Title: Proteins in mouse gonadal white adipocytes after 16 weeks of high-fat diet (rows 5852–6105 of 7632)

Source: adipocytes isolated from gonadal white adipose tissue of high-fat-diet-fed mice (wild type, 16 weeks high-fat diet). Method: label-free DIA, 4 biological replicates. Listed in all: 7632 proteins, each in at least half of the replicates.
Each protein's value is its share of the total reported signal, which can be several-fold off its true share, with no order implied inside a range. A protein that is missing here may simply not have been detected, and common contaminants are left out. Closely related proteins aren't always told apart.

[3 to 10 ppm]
symbol	accession	protein
9930111J21Rik2	Q5SVP2	RIKEN cDNA 9930111J21 gene 2
Abi2	P62484	Abl interactor 2
Abl2	Q4JIM5	Tyrosine-protein kinase ABL2
Adck5	Q80V03	Uncharacterized aarF domain-containing protein kinase 5
Adcy3	Q8VHH7	Adenylate cyclase type 3
Agmo	Q8BS35	Alkylglycerol monooxygenase
Akr1c12	Q9JLI0	Aldo-keto reductase a
Angptl2	Q9R045	Angiopoietin-related protein 2
Ank2	Q8C8R3	Ankyrin-2
Ankrd10	Q99LW0	Ankyrin repeat domain-containing protein 10
Ankzf1	Q80UU1	tRNA endonuclease ANKZF1
Ap3m2	Q8R2R9	AP-3 complex subunit mu-2
Arf1	P84078	ADP-ribosylation factor 1
Arfrp1	Q8BXL7	ADP-ribosylation factor-related protein 1
Arhgap27	A2AB59	Rho GTPase-activating protein 27
Arhgef15	Q5FWH6	Rho guanine nucleotide exchange factor 15
Armt1	A6H630	Damage-control phosphatase ARMT1
Aspg	A0JNU3	60 kDa lysophospholipase
Atf3	Q60765	Cyclic AMP-dependent transcription factor ATF-3
Bod1l	E9Q6J5	Biorientation of chromosomes in cell division protein 1-like 1
Braf	P28028	Serine/threonine-protein kinase B-raf
C1qtnf5	Q8K479	Complement C1q tumor necrosis factor-related protein 5
Card11	Q8CIS0	Caspase recruitment domain-containing protein 11
Ccdc97	Q9DBT3	Coiled-coil domain-containing protein 97
Cdc40	Q9DC48	Pre-mRNA-processing factor 17
Cdc42ep2	Q8JZX9	Cdc42 effector protein 2
Champ1	Q8K327	Chromosome alignment-maintaining phosphoprotein 1
Chil3	O35744	Chitinase-like protein 3
Chst12	Q99LL3	Carbohydrate sulfotransferase 12
Cib1	Q9Z0F4	Calcium and integrin-binding protein 1
Clcn5	Q9WVD4	H(+)/Cl(-) exchange transporter 5
Clp1	Q99LI9	Polyribonucleotide 5'-hydroxyl-kinase Clp1
Cmss1	Q9CZT6	Protein CMSS1
Cnot9	Q9JKY0	CCR4-NOT transcription complex subunit 9
Col12a1	Q60847	Collagen alpha-1(XII) chain
Cox16	Q9CR63	Cytochrome c oxidase assembly protein COX16 homolog, mitochondrial
Cox19	Q8K0C8	Cytochrome c oxidase assembly protein COX19
Cracd	Q5PR69	Capping protein-inhibiting regulator of actin dynamics
Ctif	Q6PEE2	CBP80/20-dependent translation initiation factor
Cyp2j6	O54750	Cytochrome P450 2J6
Cyp4f17	G3UW78	Cytochrome P450, family 4, subfamily f, polypeptide 17
D3Ertd751e	Q8BGN2	UPF0462 protein C4orf33 homolog
Dapk1	Q80YE7	Death-associated protein kinase 1
Dcp1a	Q91YD3	mRNA-decapping enzyme 1A
Dcun1d5	Q9CXV9	DCN1-like protein 5
Dhdds	Q99KU1	Dehydrodolichyl diphosphate synthase complex subunit Dhdds
Dhx58	Q99J87	ATP-dependent RNA helicase DHX58
Dph2	Q9CR25	2-(3-amino-3-carboxypropyl)histidine synthase subunit 2
Dsg3	O35902	Desmoglein-3
Dusp12	Q9D0T2	Dual specificity protein phosphatase 12
Dusp9	Q7TNL7	Dual specificity protein phosphatase
Dzank1	Q8C008	Double zinc ribbon and ankyrin repeat-containing protein 1
Eef1akmt4-Ece2	P0DPD9	EEF1AKMT4-ECE2 readthrough transcript protein
Ehmt2	Q9Z148	Histone-lysine N-methyltransferase EHMT2
Epb42	P49222	Protein 4.2
Fam76a	Q922G2	Protein FAM76A
Fam8a1	Q3URQ4	Family with sequence similarity 8, member A1
Fbln1	Q08879	Fibulin-1
Fbxl15	Q91W61	F-box/LRR-repeat protein 15
Fbxo30	Q8BJL1	F-box only protein 30
Fgd5	Q80UZ0	FYVE, RhoGEF and PH domain-containing protein 5
Fgfr1op2	Q9CRA9	FGFR1 oncogene partner 2 homolog
Fibp	Q9JI19	Acidic fibroblast growth factor intracellular-binding protein
Fmn1	Q05860	Formin-1
Focad	A2AKG8	Focadhesin
Frmd6	Q8C0V9	FERM domain-containing protein 6
Gab1	Q9QYY0	GRB2-associated-binding protein 1
Galnt6	Q8C7U7	Polypeptide N-acetylgalactosaminyltransferase 6
Galt	Q03249	Galactose-1-phosphate uridylyltransferase
Gdap2	Q9DBL2	Ganglioside-induced differentiation-associated protein 2
Gdpgp1	Q3TLS3	GDP-D-glucose phosphorylase 1
Gemin4	Q6P6L6	Gem (Nuclear organelle) associated protein 4
Gfpt2	Q9Z2Z9	Glutamine--fructose-6-phosphate aminotransferase [isomerizing] 2
Gldc	Q91W43	Glycine dehydrogenase (decarboxylating), mitochondrial
Gnptab	Q69ZN6	N-acetylglucosamine-1-phosphotransferase subunits alpha/beta
Golm1	Q91XA2	Golgi membrane protein 1
Gorab	Q8BRM2	RAB6-interacting golgin
Gprc5c	Q8K3J9	G-protein coupled receptor family C group 5 member C
Grb10	Q60760	Growth factor receptor-bound protein 10
Gtf2h4	O70422	General transcription factor IIH subunit 4
Gtf3c1	Q8K284	General transcription factor 3C polypeptide 1
Gtf3c2	Q8BL74	General transcription factor 3C polypeptide 2
Gtpbp3	Q923K4	5-taurinomethyluridine-[tRNA] synthase subunit GTPB3, mitochondrial
Heph	Q9Z0Z4	Hephaestin
Herpud2	Q9JJC9	Homocysteine-responsive endoplasmic reticulum-resident ubiquitin-like domain member 2 protein
Hltf	Q6PCN7	Helicase-like transcription factor
Hpgd	Q8VCC1	15-hydroxyprostaglandin dehydrogenase [NAD(+)]
Hps3	Q91VB4	BLOC-2 complex member HPS3
Ifit1	Q64282	Antiviral innate immune response effector IFIT1
Ing4	Q8C0D7	Inhibitor of growth protein 4
Inhca	Q9DBD0	Inhibitor of carbonic anhydrase
Inpp5b	Q8K337	Type II inositol 1,4,5-trisphosphate 5-phosphatase
Ints12	Q9D168	Integrator complex subunit 12
Ipo8	Q7TMY7	Importin-8
Irak3	Q8K4B2	Interleukin-1 receptor-associated kinase 3
Irf2bp1	Q8R3Y8	Interferon regulatory factor 2-binding protein 1
Jmjd6	Q9ERI5	Bifunctional arginine demethylase and lysyl-hydroxylase JMJD6
Junb	P09450	Transcription factor JunB
Kct2	Q8K201	Keratinocyte-associated transmembrane protein 2
Kdelr1	Q99JH8	ER lumen protein-retaining receptor 1
Klc3	Q91W40	Kinesin light chain 3
Kri1	Q8VDQ9	Protein KRI1 homolog
Kxd1	Q80XH1	KxDL motif-containing protein 1
Lgalsl	Q8VED9	Galectin-related protein
Lig3	P97386	DNA ligase 3
Lox	P28301	Protein-lysine 6-oxidase
Lrrn4cl	Q3TYX2	LRRN4 C-terminal-like protein
Ly96	Q9JHF9	Lymphocyte antigen 96
Mad2l1bp	Q9DCX1	MAD2L1-binding protein
Madd	Q80U28	MAP kinase-activating death domain protein
Magi1	Q6RHR9	Membrane-associated guanylate kinase, WW and PDZ domain-containing protein 1
Mapk12	O08911	Mitogen-activated protein kinase 12
Mapk7	Q9WVS8	Mitogen-activated protein kinase 7
Mapkapk3	Q3UMW7	MAP kinase-activated protein kinase 3
Mbp	P04370	Myelin basic protein
Mcm3ap	Q9WUU9	Germinal-center associated nuclear protein
Mdfic	Q8BX65	MyoD family inhibitor domain-containing protein
Med15	Q924H2	Mediator of RNA polymerase II transcription subunit 15
Med23	Q80YQ2	Mediator of RNA polymerase II transcription subunit 23
Mgat5	Q8R4G6	Alpha-1,6-mannosylglycoprotein 6-beta-N-acetylglucosaminyltransferase A
Micall1	Q8BGT6	MICAL-like protein 1
Mief1	Q8BGV8	Mitochondrial dynamics protein MID51
Milr1	Q3TB92	Allergin-1
Mob3a	Q8BSU7	MOB kinase activator 3A
Moxd1	Q9CXI3	DBH-like monooxygenase protein 1
Mrpl48	Q8JZS9	Large ribosomal subunit protein mL48
Msmo1	Q9CRA4	Methylsterol monooxygenase 1
Mthfsd	Q3URQ7	Methenyltetrahydrofolate synthase domain-containing protein
Mup2	P11589	Major urinary protein 2
Mzt2	Q9CQ25	Mitotic-spindle organizing protein 2
Ncoa7	Q6DFV7	Nuclear receptor coactivator 7
Nkap	Q9D0F4	NF-kappa-B-activating protein
Nme7	Q9QXL8	Nucleoside diphosphate kinase homolog 7
Noc3l	Q8VI84	Nucleolar complex protein 3 homolog
Nova2	A0A1W2P872	RNA-binding protein Nova-2
Nprl3	Q8VIJ8	GATOR1 complex protein NPRL3
Nsun4	Q9CZ57	5-cytosine rRNA methyltransferase NSUN4
Ociad2	Q9D8W7	OCIA domain-containing protein 2
Ogfod1	Q3U0K8	Prolyl 3-hydroxylase OGFOD1
Pak1ip1	Q9DCE5	p21-activated protein kinase-interacting protein 1
Pank2	Q7M753	Pantothenate kinase 2, mitochondrial
Parvg	Q9ERD8	Gamma-parvin
Pawr	Q925B0	PRKC apoptosis WT1 regulator protein
Pcdh7	A0A0A6YY83	Protocadherin 7
Pcp4l1	Q6W8Q3	Purkinje cell protein 4-like protein 1
Pde1b	Q01065	Dual specificity calcium/calmodulin-dependent 3',5'-cyclic nucleotide phosphodiesterase 1B
Pde4dip	Q80YT7	Myomegalin
Pfn2	Q9JJV2	Profilin-2
Phf14	Q9D4H9	PHD finger protein 14
Pip5k1a	P70182	Phosphatidylinositol 4-phosphate 5-kinase type-1 alpha
Pitpnm2	Q6ZPQ6	Membrane-associated phosphatidylinositol transfer protein 2
Pmm1	O35621	Phosphomannomutase 1
Polr3f	Q921X6	DNA-directed RNA polymerase III subunit RPC6
Pou2f1	P25425	POU domain, class 2, transcription factor 1
Ppan	Q91YU8	Suppressor of SWI4 1 homolog
Ppp1r37	Q8BKR5	Protein phosphatase 1 regulatory subunit 37
Ppp6r2	Q8R3Q2	Serine/threonine-protein phosphatase 6 regulatory subunit 2
Pros1	Q08761	Vitamin K-dependent protein S
Prpf39	Q8K2Z2	Pre-mRNA-processing factor 39
Prrt4	B2RU40	Proline-rich transmembrane protein 4
Pstpip2	Q99M15	Proline-serine-threonine phosphatase-interacting protein 2
Ptcd1	Q8C2E4	Pentatricopeptide repeat-containing protein 1, mitochondrial
Ptpn2	Q06180	Tyrosine-protein phosphatase non-receptor type 2
Pyhin1	Q8BV49	Pyrin and HIN domain-containing protein 1
Qtrt1	Q9JMA2	Queuine tRNA-ribosyltransferase catalytic subunit 1
Rab2b	P59279	Ras-related protein Rab-2B
Rabepk	Q8VCH5	Rab9 effector protein with kelch motifs
Rasgrp2	Q9QUG9	RAS guanyl-releasing protein 2
Rassf4	Q8CB96	Ras association domain-containing protein 4
Rbm19	Q8R3C6	Probable RNA-binding protein 19
Rbm6	S4R1W5	RNA binding motif protein 6
Rbsn	Q80Y56	Rabenosyn-5
Rce1	P57791	CAAX prenyl protease 2
Rgs14	P97492	Regulator of G-protein signaling 14
Rgs18	Q99PG4	Regulator of G-protein signaling 18
Rpgrip1l	Q8CG73	Protein fantom
Rprd2	Q6NXI6	Regulation of nuclear pre-mRNA domain-containing protein 2
Rrp15	Q9CYX7	RRP15-like protein
Rtf2	Q99K95	Replication termination factor 2
Rusc2	Q80U22	AP-4 complex accessory subunit RUSC2
Scap	Q6GQT6	Sterol regulatory element-binding protein cleavage-activating protein
Secisbp2l	Q6A098	Selenocysteine insertion sequence-binding protein 2-like
Senp3	Q9EP97	Sentrin-specific protease 3
Sh2b2	Q9JID9	SH2B adapter protein 2
Siae	P70665	Sialate O-acetylesterase
Sipa1l1	Q8C0T5	Signal-induced proliferation-associated 1-like protein 1
Sirt4	Q8R216	NAD-dependent protein lipoamidase sirtuin-4, mitochondrial
Slc16a3	P57787	Monocarboxylate transporter 4
Slc26a11	Q80ZD3	Sodium-independent sulfate anion transporter
Slc35e1	Q8CD26	Solute carrier family 35 member E1
Slc39a10	Q6P5F6	Zinc transporter ZIP10
Slc7a6	Q8BGK6	Y+L amino acid transporter 2
Slc7a6os	Q7TPE5	Probable RNA polymerase II nuclear localization protein SLC7A6OS
Slc7a8	Q9QXW9	Large neutral amino acids transporter small subunit 2
Slco2b1	Q8BXB6	Solute carrier organic anion transporter family member 2B1
Slu7	Q8BHJ9	Pre-mRNA-splicing factor SLU7
Smad3	Q8BUN5	Mothers against decapentaplegic homolog 3
Smim8	Q9CQQ0	Small integral membrane protein 8
Smpd3	Q9JJY3	Sphingomyelin phosphodiesterase 3
Snx13	Q6PHS6	Sorting nexin-13
Snx24	Q9CRB0	Sorting nexin-24
Spsb2	O88838	SPRY domain-containing SOCS box protein 2
Stard8	Q8K031	StAR-related lipid transfer protein 8
Stk38l	Q7TSE6	Serine/threonine-protein kinase 38-like
Sumo3	Q9Z172	Small ubiquitin-related modifier 3
Syf2	Q9D198	Pre-mRNA-splicing factor SYF2
Tarbp2	P97473	RISC-loading complex subunit TARBP2
Tatdn3	Q3U1C6	Putative deoxyribonuclease TATDN3
Tbc1d14	Q8CGA2	TBC1 domain family member 14
Tbc1d24	Q3UUG6	TBC1 domain family member 24
Tcam1	Q99NB3	Intercellular adhesion molecule 1
Tctn1	Q8BZ64	Tectonic-1
Tef	Q9JLC6	Thyrotroph embryonic factor
Ten1	Q9D7K2	CST complex subunit TEN1
Tfap2e	Q6VUP9	Transcription factor AP-2-epsilon
Them6	Q80ZW2	Protein THEM6
Tjap1	Q9DCD5	Tight junction-associated protein 1
Tlr8	P58682	Toll-like receptor 8
Tmem181a	Q3U3W2	Transmembrane protein 181A
Tmem209	Q8BRG8	Transmembrane protein 209
Tmem259	Q8CIV2	Membralin
Tmem260	Q8BMD6	Protein O-mannosyl-transferase TMEM260
Tmem268	Q8R239	Transmembrane protein 268
Tnfrsf1b	P25119	Tumor necrosis factor receptor superfamily member 1B
Top2a	Q01320	DNA topoisomerase 2-alpha
Tpst1	O70281	Protein-tyrosine sulfotransferase 1
Trim32	Q8CH72	E3 ubiquitin-protein ligase TRIM32
Trim58	Q5NCC9	E3 ubiquitin-protein ligase TRIM58
Trip4	Q9QXN3	Activating signal cointegrator 1
Trmt11	Q9CWH5	tRNA (guanine(10)-N(2))-methyltransferase TRMT11
Tsen15	Q8R3W5	tRNA-splicing endonuclease subunit Sen15
Ttc19	Q8CC21	Tetratricopeptide repeat protein 19, mitochondrial
Txndc11	Q8K2W3	Thioredoxin domain-containing protein 11
Upf2	A2AT37	Regulator of nonsense transcripts 2
Upf3b	Q3ULL6	UPF3 regulator of nonsense transcripts homolog B (yeast)
Uqcc1	Q9CWU6	Ubiquinol-cytochrome c reductase complex assembly factor 1
Vav2	Q60992	Guanine nucleotide exchange factor VAV2
Wapl	Q65Z40	Wings apart-like protein homolog
Wdr46	Q9Z0H1	WD repeat-containing protein 46
Xpo6	Q924Z6	Exportin-6
Xrcc5	P27641	X-ray repair cross-complementing protein 5
Xrcc6	P23475	X-ray repair cross-complementing protein 6
Zc3h7b	F8VPP8	Zinc finger CCCH type containing 7B
Zdhhc5	Q8VDZ4	Palmitoyltransferase ZDHHC5
Zfand1	Q8BFR6	AN1-type zinc finger protein 1
Zfand2b	Q91X58	AN1-type zinc finger protein 2B
Zfp36l2	P23949	mRNA decay activator protein ZFP36L2
Zfyve19	Q9DAZ9	Abscission/NoCut checkpoint regulator
Znf326	O88291	DBIRD complex subunit ZNF326
Znf330	Q922H9	Zinc finger protein 330
Znf511	Q6P0X2	Zinc finger protein 511
Znf830	Q8R1N0	Zinc finger protein 830
Zng1	Q8VEH6	Zinc-regulated GTPase metalloprotein activator 1
Zwint	Q9CQU5	Outer kinetochore KNL1 complex subunit ZWINT